== Plasma metabolites of CAST/EiJ mice during acute Plasmodium chabaudi infection (rows 1–222 of 666) ==

CAST/EiJ is an inbred strain derived from wild Mus musculus castaneus and is genetically distant from classical laboratory mice. Female CAST/EiJ mice were infected with the blood-stage malaria parasite Plasmodium chabaudi. Their plasma was sampled on several days of acute infection, and these days are combined here.

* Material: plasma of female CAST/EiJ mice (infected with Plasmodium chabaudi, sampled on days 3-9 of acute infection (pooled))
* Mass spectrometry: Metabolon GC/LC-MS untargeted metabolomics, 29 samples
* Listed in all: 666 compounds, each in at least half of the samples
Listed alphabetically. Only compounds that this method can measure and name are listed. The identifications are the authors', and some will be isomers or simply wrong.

* 1,2,3-Benzenetriol sulfate
* 1,5-Anhydroglucitol
* 1-Carboxyethylisoleucine
* 1-Carboxyethylleucine
* 1-Carboxyethylphenylalanine
* 1-Carboxyethyltyrosine
* 1-Carboxyethylvaline
* 1-Methyl-4-imidazoleacetic acid
* 1-Methyl-5-imidazoleacetic acid
* 1-Methyladenosine
* 1-Methylhistamine
* 1-Methylhistidine
* 1-Methylnicotinamide
* 1-Pyrroline-5-carboxylic acid
* 1-Ribosylimidazoleacetic acid (tentative)
* 12,13-DiHOME
* 12-HEPE
* 12-HETE
* 12-HHTrE
* 13-HODE or 9-HODE
* 14-HDoHE or 17-HDoHE
* 16-Hydroxypalmitic acid
* 18-Methylnonadecanoic acid
* 2'-Deoxycytidine
* 2'-Deoxyuridine
* 2'-O-Methylcytidine
* 2'-O-Methyluridine
* 2,3-Dihydroxy-5-methylthio-4-pentenoic acid (tentative)
* 2,3-Dihydroxyisovaleric acid
* 2,6-Dihydroxybenzoic acid
* 2,8-Quinolinediol sulfate
* 2-(4-Hydroxyphenyl)propionic acid
* 2-Aminoadipic acid
* 2-Aminoheptanoic acid
* 2-Aminooctanoic acid
* 2-Aminophenol sulfate
* 2-Butenoylglycine
* 2-Furoylglycine
* 2-Hydroxy-3-methylvaleric acid
* 2-Hydroxyadipic acid
* 2-Hydroxybutyric acid or 2-Hydroxyisobutyric acid
* 2-Hydroxydecanoic acid
* 2-Hydroxyglutaric acid
* 2-Hydroxyisocaproic acid
* 2-Hydroxyisovaleric acid
* 2-Hydroxylauric acid
* 2-Hydroxyoctanoic acid
* 2-Hydroxypalmitic acid
* 2-Hydroxyphenylacetic acid
* 2-Hydroxystearic acid
* 2-Isopropylmalic acid
* 2-Methylbutyrylglycine
* 2-Oxindole-3-acetic acid
* 2-Oxoadipic acid
* 2-Oxoarginine (tentative)
* 2-Oxoglutaric acid
* 2S,3R-Dihydroxybutyric acid
* 3,4-Dihydroxybutyric acid
* 3-(3-Hydroxyphenyl)propionic acid
* 3-(3-Hydroxyphenyl)propionic acid sulfate
* 3-(4-Hydroxyphenyl)lactic acid
* 3-(4-Hydroxyphenyl)propionic acid
* 3-Hydroxy-2-ethylpropionic acid
* 3-Hydroxy-3-methylglutaric acid
* 3-Hydroxyadipic acid (tentative)
* 3-Hydroxybutyric acid
* 3-Hydroxycinnamic acid sulfate
* 3-Hydroxydecanoic acid
* 3-Hydroxydodecanoic acid
* 3-Hydroxyhexanoic acid
* 3-Hydroxyhexanoylcarnitine
* 3-Hydroxyisobutyric acid
* 3-Hydroxyisovaleric acid
* 3-Hydroxyoctanoic acid
* 3-Hydroxyoleic acid (tentative)
* 3-Hydroxypropylmercapturic acid
* 3-Hydroxypyridine sulfate
* 3-Hydroxysebacic acid
* 3-Hydroxystearic acid
* 3-Hydroxytetradecanoic acid
* 3-Methoxytyrosine
* 3-Methyl-2-oxobutanoic acid
* 3-Methyl-2-oxopentanoic acid
* 3-Methyladipic acid
* 3-Methylcrotonylglycine
* 3-Methylglutaconic acid
* 3-Methylhistidine
* 3-Phenylpropanoic acid
* 3-Phosphoglyceric acid
* 3-Ureidoisobutyric acid
* 3-Ureidopropionic acid
* 4-Acetamidobutanoic acid
* 4-Guanidinobutanoic acid
* 4-Hydroxybenzaldehyde
* 4-Hydroxybutyric acid
* 4-Hydroxycinnamic acid
* 4-Hydroxycinnamic acid sulfate
* 4-Hydroxyhippuric acid
* 4-Hydroxyphenylacetic acid
* 4-Hydroxyphenylacetic acid sulfate
* 4-Hydroxyphenylpyruvic acid
* 4-Methyl-2-oxopentanoic acid
* 4-Methylcatechol sulfate
* 4-Methylhexanoylglycine
* 4-Pyridoxic acid
* 4-Vinylphenol sulfate
* 5'-Methylthioadenosine
* 5,6-Dihydrouracil
* 5,6-Dihydrouridine
* 5-Hydroxyhexanoic acid
* 5-Hydroxyindoleacetic acid
* 5-Hydroxylysine
* 5-Methyl-2'-deoxycytidine
* 5-Methylcytidine
* 5-Methyluridine
* 6-Hydroxyindole sulfate
* 6-Oxopiperidine-2-carboxylic acid
* 7-Methylguanine
* 7alpha-Hydroxy-3-oxo-4-cholestenoic acid
* 9,10-DiHOME
* Adenine
* Adenosine
* Adipic acid
* ADMA or SDMA
* ADP-ribose
* Alanine
* Allantoin
* alpha-Ketoglutaramate (tentative)
* alpha-Tocopherol
* AMP
* Anserine
* Arabinose
* Arabitol or Xylitol
* Arabonic acid or Xylonic acid
* Arachidonic acid
* Arginine
* Argininic acid (tentative)
* Asparagine
* Aspartic acid
* Azelaic acid
* Benzoic acid
* beta-Muricholic acid
* beta-Sitosterol
* Betaine
* Bilirubin
* Bilirubin (tentative)
* Biliverdin
* Biopterin
* Butyrylglycine
* C-Glycosyltryptophan
* Caffeic acid sulfate
* cAMP
* Campesterol
* CAR 10:0
* CAR 10:1
* CAR 12:0
* CAR 12:1
* CAR 14:0
* CAR 14:1 (tentative)
* CAR 15:0 (tentative)
* CAR 16:0
* CAR 16:0;OH
* CAR 16:1 (tentative)
* CAR 17:0 (tentative)
* CAR 18:0
* CAR 18:0;DC (tentative)
* CAR 18:1
* CAR 18:1;DC (tentative)
* CAR 18:1;OH
* CAR 18:2 (tentative)
* CAR 18:3 (tentative)
* CAR 20:0 (tentative)
* CAR 20:1 (tentative)
* CAR 20:2 (tentative)
* CAR 20:3 (tentative)
* CAR 20:4
* CAR 22:0 (tentative)
* CAR 22:1 (tentative)
* CAR 24:0 (tentative)
* CAR 24:1 (tentative)
* CAR 2:0
* CAR 3:0
* CAR 3:0;DC
* CAR 4:0
* CAR 4:0;OH
* CAR 5:0
* CAR 5:0;DC
* CAR 6:0
* CAR 6:0;DC
* CAR 6:0;OH
* CAR 8:0
* Carboxyethyl-GABA
* Carnitine
* Carnosine
* Carotene diol
* Catechol sulfate
* Cer 17:1;O2/16:0 (tentative)
* Cer 18:0;O2/16:0
* Cer 18:1;O2/16:0
* Cer 18:1;O2/18:0 (tentative)
* Cer 18:1;O2/24:2 (tentative)
* Cer 18:2;O2/22:0 (tentative)
* Cer 38:1;O2 (tentative)
* Cer 40:2;O2 (tentative)
* Cholest-4-en-3-one
* Cholesterol
* Choline
* Citric acid
* Citrulline
* CMPF (tentative)
* Corticosterone
* Creatine
* Creatinine
* Cysteine
* Cysteine-glutathione disulfide
* Cystine
* Cytidine
* Cytosine
* Daidzein
* Daidzein 7-O-glucuronide
* Daidzein sulfate
* Deoxycarnitine

Heme, biliverdin and itaconic acid are detected, consistent with red-cell breakdown and immune activation during blood-stage malaria. Diet- and microbe-derived compounds such as daidzein and hippuric acid are also present. Because several days of infection are pooled, the list spans early and peak disease.